## Pkn3 (Protein kinase N3) in Rattus norvegicus [D3ZC07]

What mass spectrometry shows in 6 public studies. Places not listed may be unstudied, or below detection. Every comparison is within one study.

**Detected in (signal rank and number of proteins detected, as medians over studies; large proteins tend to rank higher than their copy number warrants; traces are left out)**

• bone marrow mesenchymal stromal cells  rank 650 of 7300 (1 study)
• neurointermediate lobe of pituitary  rank 1400 of 7800 (1 study)
• hippocampus  rank 1200 of 4400 (3 studies, 1200 to 1900)
• thymus  rank 1200 of 3800 (1 study)